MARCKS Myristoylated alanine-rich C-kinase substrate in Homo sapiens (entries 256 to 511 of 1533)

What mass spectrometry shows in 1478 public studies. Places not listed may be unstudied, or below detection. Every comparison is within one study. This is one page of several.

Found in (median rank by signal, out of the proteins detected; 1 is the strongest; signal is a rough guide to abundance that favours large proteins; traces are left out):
- Caco-2 cells  #480 of 4500 (7 studies, 72 to 1000)
- blastocyst  #550 of 5800 (1 study)
- ovarian tumor  #620 of 7300 (3 studies, 340 to 690)
- mature monocyte-derived dendritic cells (Homo sapiens with human herpesvirus 1)  #450 of 3800 (1 study)
- menstrual blood-derived mesenchymal stem cells  #260 of 1300 (1 study)
- vagina (microbial community with Homo sapiens)  #170 of 520 (1 study)
- fibroblasts  #570 of 5700 (6 studies, 230 to 1000)
- NCI-H929 cells  #700 of 8500 (1 study)
- 451Lu cells  #470 of 4000 (1 study)
- gingival epithelial cells  #260 of 1100 (1 study)
- BxPC-3 cells  #440 of 3300 (3 studies, 410 to 460)
- pancreatic stellate cells  #390 of 2600 (2 studies, 300 to 480)
- HGEK-16 gingival keratinocytes (Homo sapiens with Aggregatibacter actinomycetemcomitans)  #440 of 3300 (1 study)
- pancreatic ductal adenocarcinoma cells  #290 of 1400 (1 study)
- pancreatic cancer cells  #610 of 6300 (1 study)
- HK-2 cells (Homo sapiens with Severe acute respiratory syndrome coronavirus 2)  #510 of 4300 (1 study)
- HEK293T cells (Homo sapiens with Severe acute respiratory syndrome coronavirus 2)  #560 of 5200 (1 study)
- HCC827 cells  #520 of 4500 (2 studies, 500 to 540)
- SiHa cells (Homo sapiens with Human papillomavirus type 16)  #480 of 3900 (1 study)
- meningioma  #360 of 2100 (1 study)
- SK-MEL-28 cells  #650 of 7000 (2 studies, 390 to 910)
- LN-18 cells  #370 of 2300 (1 study)
- proximal tubular epithelial cells  #620 of 6400 (1 study)
- iPS cells  #450 of 3400 (5 studies, 140 to 680)
- MDA-MB-231 cells  #500 of 4100 (37 studies, middle half 350 to 680)
- HGEK-16 gingival keratinocytes  #430 of 3100 (1 study)
- cortical neurons  #360 of 2200 (1 study)
- SNU-387 cells  #620 of 6300 (2 studies, 540 to 700)
- 22Rv1 cells  #560 of 5100 (8 studies, middle half 270 to 630)
- lymph  #130 of 250 (1 study)
- HPAC cells  #390 of 2400 (3 studies, 270 to 650)
- mesenchymal stem cells  #560 of 4800 (4 studies, 66 to 880)
- urothelial cells  #700 of 7500 (1 study)
- frontal cortex  #490 of 3700 (5 studies, 110 to 1500)
- WM989-A6-G3 cells  #140 of 280 (1 study)
- SCC13 cells  #540 of 4400 (1 study)
- OE33 cells  #550 of 4600 (2 studies, 220 to 880)
- fibroblastic foci  #360 of 2000 (2 studies, 340 to 380)
- EBC-1 cells  #580 of 5000 (2 studies, 510 to 650)
- neutrophils  #440 of 2900 (5 studies, 200 to 1500)
- astrocytes (Homo sapiens with Severe acute respiratory syndrome coronavirus 2)  #620 of 5600 (1 study)
- Huh7 cells (Homo sapiens with Poliovirus)  #350 of 1800 (1 study)
- transplanted colon organoids  #570 of 4700 (1 study)
- B cells  #450 of 2900 (3 studies, 360 to 1500)
- mature scar  #320 of 1400 (1 study)
- intracellular in epithelial cells (Pseudomonas aeruginosa with Homo sapiens)  #550 of 4200 (1 study)
- ECRF24 cells  #490 of 3300 (1 study)
- cortical plate  #430 of 2600 (1 study)
- naive B cells  #490 of 3300 (2 studies, 310 to 670)
- SUM159PT cells  #640 of 5500 (5 studies, 500 to 1600)
- urothelial cells (Homo sapiens with BK polyomavirus)  #750 of 7500 (1 study)
- HepG2 cells  #670 of 6000 (20 studies, middle half 400 to 1200)
- tumor  #680 of 6200 (1 study)
- HGEK-16 gingival keratinocytes (Homo sapiens with Aggregatibacter aphrophilus with Aggregatibacter actinomycetemcomitans)  #500 of 3300 (1 study)
- iPSC-derived macrophages  #580 of 4500 (4 studies, 200 to 2500)
- Huh7 cells (Homo sapiens with Severe acute respiratory syndrome coronavirus 2)  #670 of 5900 (2 studies, 310 to 1000)
- melanoma tumor  #460 of 2700 (1 study)
- NCI-H1568 cells  #740 of 7200 (1 study)
- 3D intestinal model  #290 of 1100 (1 study)
- medulloblastoma tumor  #800 of 8300 (1 study)
- Flp-In T-REx 293 cells  #800 of 8300 (1 study)
- colon  #520 of 3500 (10 studies, middle half 330 to 1000)
- HEK293T cells  #640 of 5200 (45 studies, middle half 340 to 1000)
- BT-549 cells  #680 of 5900 (4 studies, 190 to 2500)
- U-87 MG cells  #760 of 7400 (3 studies, 350 to 1900)
- HT-29 cells  #770 of 7500 (5 studies, 700 to 2300)
- pancreatic duct-like organoids  #650 of 5200 (2 studies, 200 to 1100)
- BE(2)-C cells  #670 of 5400 (2 studies, 580 to 750)
- HAP1 cells  #760 of 7000 (11 studies, middle half 580 to 1000)
- monocytes  #490 of 2900 (4 studies, 140 to 1400)
- skin tumor  #540 of 3500 (2 studies, 240 to 830)
- myoblasts  #470 of 2700 (2 studies, 310 to 630)
- intestinal organoid monolayers (Homo sapiens with microbial community)  #720 of 6300 (1 study)
- enteroids  #720 of 6300 (1 study)
- MDA-MB-468 cells  #680 of 5600 (5 studies, 140 to 840)
- SK-N-BE(2)-C cells  #630 of 4700 (1 study)
- lymphoblastoid cells  #550 of 3600 (2 studies, 240 to 860)
- SW1990 cells  #770 of 7000 (1 study)
- astrocytes (Homo sapiens with Human immunodeficiency virus 1 with Severe acute respiratory syndrome coronavirus 2)  #680 of 5600 (1 study)
- Calu-3 cells (Homo sapiens with Severe acute respiratory syndrome coronavirus 2)  #800 of 7400 (3 studies, 380 to 1500)
- HFF-1 cells (Homo sapiens with Human betaherpesvirus 5)  #660 of 5100 (1 study)
- JSQ-3 cells  #540 of 3300 (1 study)
- trophoblast stem cells  #620 of 4400 (1 study)
- amniotic fluid cells  #440 of 2200 (2 studies, 150 to 740)
- oral squamous cell carcinoma  #640 of 4600 (1 study)
- Hs 766T cells  #460 of 2400 (2 studies, 340 to 590)
- pancreatic β-like cell spheroids  #460 of 2400 (1 study)
- Caki-1 cells  #550 of 3400 (1 study)
- brainstem organoids  #520 of 3000 (1 study)
- renal proximal tubular epithelial cells  #840 of 7500 (1 study)
- MO3.13 cells  #400 of 1700 (3 studies, 22 to 1000)
- exocrine pancreas  #740 of 5800 (2 studies, 280 to 1200)
- coronary artery  #290 of 880 (1 study)
- JeKo-1 cells  #730 of 5500 (1 study)
- iPSC-derived podocytes  #570 of 3400 (1 study)
- choroid plexus organoids  #780 of 6300 (1 study)
- dermal interstitial fluid  #350 of 1300 (1 study)
- AC16 cells (Homo sapiens with Severe acute respiratory syndrome coronavirus 2)  #650 of 4400 (1 study)
- renal proximal tubular epithelial cells (Homo sapiens with BK polyomavirus)  #850 of 7500 (1 study)
- skin dermal-epidermal junction  #300 of 920 (1 study)
- MD55A3 cells  #870 of 7700 (1 study)
- trophectoderm stem cells  #540 of 3000 (1 study)
- KCNR cells  #920 of 8700 (1 study)
- T-REx-293 cells  #830 of 7100 (2 studies, 330 to 1300)
- epithelial cells  #530 of 2900 (1 study)
- embryoid bodies  #850 of 7200 (1 study)
- C-28/I2 cells  #620 of 3800 (1 study)
- Ewing sarcoma xenograft tumors (Homo sapiens with Mus musculus)  #750 of 5600 (1 study)
- JHOC-5 cells  #830 of 6900 (2 studies, 470 to 1200)
- H292 cells  #410 of 1700 (1 study)
- N/TERT-1 keratinocytes  #830 of 6900 (1 study)
- muscle-tendon tissue  #550 of 3000 (1 study)
- hESC-derived organoids  #850 of 7200 (1 study)
- SU.86.86 cells  #900 of 7900 (1 study)
- ovary  #610 of 3600 (2 studies, 400 to 820)
- olfactory mucosa  #590 of 3300 (1 study)
- A-498 cells  #740 of 5300 (2 studies, 660 to 830)
- A549 cells  #800 of 6200 (30 studies, middle half 500 to 1400)
- dermal microvascular endothelial cells  #830 of 6700 (2 studies, 160 to 1500)
- HPAF-II cells  #530 of 2700 (3 studies, 360 to 720)
- HSMM-C3 cells  #660 of 4100 (1 study)
- SCC-25 cells  #580 of 3300 (1 study)
- temporal lobe  #630 of 3800 (1 study)
- hepatocyte-like cells  #590 of 3300 (1 study)
- pancreatic tumor  #740 of 5100 (4 studies, 630 to 1100)
- astrocytes  #660 of 4000 (3 studies, 510 to 880)
- SK-BR-3 cells  #700 of 4500 (2 studies, 690 to 710)
- lymph node perfusate  #400 of 1500 (1 study)
- H1792 cells  #560 of 2900 (1 study)
- monocyte-derived macrophages  #690 of 4300 (9 studies, middle half 120 to 1300)
- blood serum  #380 of 1300 (1 study)
- DKFZ-BT66 cells  #800 of 5700 (1 study)
- MRC-5 cells  #630 of 3500 (3 studies, 440 to 910)
- RH36 cells  #690 of 4300 (1 study)
- iPSC-derived cardiomyocytes  #720 of 4600 (6 studies, 160 to 2300)
- U937 cells  #780 of 5400 (6 studies, 200 to 1500)
- OSU-CLL cells  #310 of 840 (1 study)
- myotubes  #540 of 2500 (3 studies, 160 to 890)
- SCC61 cells  #620 of 3300 (1 study)
- ascending colon  #510 of 2300 (1 study)
- H441 cells  #940 of 7600 (3 studies, 170 to 1500)
- chorionic villus  #280 of 680 (1 study)
- MCF7 and T47D cells  #940 of 7400 (1 study)
- N/TERT keratinocytes  #750 of 4700 (1 study)
- epiretinal membrane  #370 of 1200 (1 study)
- lung alveoli  #450 of 1700 (1 study)
- glioma stem cells  #920 of 7000 (3 studies, 40 to 1400)
- colorectal adenoma  #800 of 5200 (2 studies, 630 to 960)
- pleura  #830 of 5500 (1 study)
- A549 cells (Homo sapiens with Influenza B virus)  #810 of 5300 (1 study)
- internal thoracic artery endothelial cells  #610 of 3000 (1 study)
- placenta barrier model  #940 of 7000 (1 study)
- nasal secretions  #420 of 1400 (1 study)
- C3A cells  #660 of 3400 (1 study)
- brown adipocytes  #620 of 3100 (1 study)
- meninges  #560 of 2400 (1 study)
- induced pluripotent stem cells  #960 of 7000 (20 studies, middle half 730 to 1600)
- HPDE cells  #580 of 2500 (1 study)
- HCCLM3 cells  #880 of 5800 (1 study)
- A1847 cells  #770 of 4400 (1 study)
- intrahepatic cholangiocarcinoma cell lines  #600 of 2700 (1 study)
- Huh1 cells  #890 of 5900 (2 studies, 750 to 1000)
- A549-hACE2 cells  #950 of 6700 (1 study)
- MM.1S cells  #880 of 5600 (8 studies, middle half 430 to 1500)
- Calu-3 cells  #1000 of 7400 (2 studies, 380 to 1600)
- KBM-7 cells  #1000 of 7500 (1 study)
- pancreatic stroma  #520 of 2000 (1 study)
- ABC-1 cells  #680 of 3300 (1 study)
- Caki-2 cells  #670 of 3300 (1 study)
- HFFF-TERT fibroblasts (Homo sapiens with Human betaherpesvirus 5)  #990 of 7000 (2 studies, 900 to 1100)
- A549 cells (Homo sapiens with Severe acute respiratory syndrome coronavirus 2)  #750 of 4100 (4 studies, 410 to 1400)
- iPSC-derived neural stem cells (Homo sapiens with Zika virus)  #460 of 1500 (1 study)
- fibroblasts (Homo sapiens with human cytomegalovirus)  #970 of 6600 (1 study)
- pancreatic cancer cell lines  #710 of 3500 (1 study)
- WM-266-4 cells  #600 of 2500 (1 study)
- 3D intestinal model (Homo sapiens with Entamoeba histolytica)  #420 of 1200 (1 study)
- H4 neuroglioma cells  #710 of 3500 (1 study)
- HBEC3-KT cells  #820 of 4600 (1 study)
- Mono-Mac-6 cells  #940 of 6000 (1 study)
- Caco-2 cells (Homo sapiens with Severe acute respiratory syndrome coronavirus 2)  #860 of 5100 (4 studies, 390 to 1100)
- honeycomb cyst airway  #730 of 3500 (1 study)
- GAMG cells  #1000 of 7000 (2 studies, 160 to 1900)
- intestinal epithelial cell monolayers  #910 of 5500 (1 study)
- parietal cortex  #750 of 3700 (1 study)
- dental pulp  #360 of 870 (1 study)
- occipital cortex  #760 of 3800 (1 study)
- breast  #950 of 5900 (3 studies, 720 to 1500)
- colon organoids  #720 of 3300 (3 studies, 180 to 750)
- KMS-34 cells  #850 of 4700 (1 study)
- A549-hACE2 cells (Homo sapiens with Severe acute respiratory syndrome coronavirus 2)  #1000 of 6700 (1 study)
- ACHN cells  #730 of 3400 (1 study)
- OKF6/TERT1 cells  #810 of 4100 (1 study)
- breast cell lines  #610 of 2300 (1 study)
- trigeminal ganglion  #600 of 2300 (1 study)
- OVCAR-8 cells  #990 of 6000 (3 studies, 600 to 1600)
- tonsil  #770 of 3600 (2 studies, 300 to 1200)
- MCF10A cells  #750 of 3400 (11 studies, middle half 650 to 1400)
- 293T cells  #950 of 5400 (2 studies, 510 to 1400)
- low-density neutrophils  #740 of 3200 (1 study)
- C1R cells  #620 of 2200 (1 study)
- sonicate fluid  #560 of 1900 (2 studies, 140 to 980)
- COR-L24 cells  #1200 of 8500 (1 study)
- WM239A cells  #1100 of 7200 (1 study)
- SW620 cells  #1100 of 6500 (5 studies, 600 to 2100)
- DLD-1 cells  #850 of 4200 (8 studies, middle half 660 to 1000)
- ileum  #780 of 3500 (1 study)
- bladder cancer cell lines  #920 of 4900 (1 study)
- colorectal cancer organoids  #1100 of 6200 (3 studies, 550 to 1200)
- KM12SM cells  #1100 of 6700 (1 study)
- colorectal tumor  #850 of 4000 (5 studies, 410 to 1300)
- blood neutrophils  #830 of 3800 (9 studies, middle half 780 to 1100)
- Ishikawa cells  #980 of 5400 (2 studies, 620 to 1300)
- lung  #740 of 3100 (11 studies, middle half 420 to 940)
- EGI-1 cells  #1000 of 5800 (1 study)
- H226 cells  #750 of 3100 (1 study)
- peripheral blood mononuclear cells  #1000 of 6100 (4 studies, 710 to 2300)
- hepatic progenitor cells  #780 of 3400 (1 study)
- MRC-5 cells (Homo sapiens with Simian adenovirus Y25 with Severe acute respiratory syndrome coronavirus 2)  #1000 of 5900 (1 study)
- prostate tumor xenograft  #530 of 1500 (1 study)
- OECM-1 cells  #1100 of 6700 (1 study)
- proximal colon  #540 of 1600 (1 study)
- LM2 cells  #1200 of 7400 (1 study)
- SEM cells  #1200 of 8100 (1 study)
- Expi293F cells  #800 of 3400 (1 study)
- HFFF-TERT fibroblasts (Homo sapiens with human cytomegalovirus)  #1000 of 5800 (1 study)
- prostate  #690 of 2500 (4 studies, 310 to 1100)
- stem cell-derived cerebral organoids  #1000 of 5600 (1 study)
- esophageal epithelium  #690 of 2500 (1 study)
- urothelial tumor cells  #840 of 3700 (1 study)
- pancreatic islets  #950 of 4700 (3 studies, 440 to 1400)
- HMEC-1 cells  #800 of 3300 (1 study)
- aortic smooth muscle cells  #1000 of 5300 (1 study)
- SUIT-2 cells  #670 of 2300 (2 studies, 430 to 910)
- pancreatic tumor stroma  #610 of 1900 (1 study)
- amygdala  #580 of 1700 (1 study)
- triple-negative breast cancer cells  #670 of 2300 (1 study)
- jejunal enteroids  #1200 of 6700 (1 study)
- paraganglioma  #830 of 3500 (1 study)
- keratinocytes  #900 of 4000 (5 studies, 660 to 1600)
- LM3 cells  #1000 of 5300 (1 study)
- colon mucosa  #820 of 3300 (3 studies, 500 to 950)
- skin  #820 of 3200 (10 studies, middle half 540 to 1100)
- T24 cells  #950 of 4400 (4 studies, 320 to 1200)
- epidermal keratinocytes  #780 of 2900 (3 studies, 500 to 2100)
- TEX cells  #1200 of 6800 (1 study)
- H1299 cells  #1100 of 5900 (2 studies, 1000 to 1200)
- metastatic tumor  #660 of 2100 (1 study)
- duodenum  #530 of 1300 (2 studies, 200 to 860)
- CFPAC-1 cells  #680 of 2200 (2 studies, 460 to 900)
- podocytes  #760 of 2700 (2 studies, 510 to 1000)
- exocrine pancreas parenchyma  #730 of 2500 (1 study)
- alveolar type 2 epithelial cells  #750 of 2600 (1 study)
- placental villi  #840 of 3200 (1 study)
- 786-O cells  #690 of 2200 (1 study)
- ChiPS4 cells  #920 of 3900 (1 study)
- RPTEC/TERT1 cells  #860 of 3300 (2 studies, 470 to 1200)